== CL 82:15 ==

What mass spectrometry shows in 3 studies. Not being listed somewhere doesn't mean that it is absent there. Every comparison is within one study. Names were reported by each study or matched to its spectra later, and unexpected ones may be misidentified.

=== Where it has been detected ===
- blood plasma (Homo sapiens) [1 study]
- kidney (Mus musculus) [1 study]
- retina (Mus musculus) [1 study]
- sciatic nerve (Mus musculus) [1 study]
- blood plasma (Mus musculus) [1 study]

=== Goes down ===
- left supraspinatus muscle of rats; 10 days after rotator cuff tear vs before tear: 2.5-fold (n=5)
- left supraspinatus muscle of rats; 30 days after rotator cuff tear vs before tear: 2.5-fold (n=5)
- left supraspinatus muscle of rats; 60 days after rotator cuff tear vs before tear: 3.1-fold (n=5)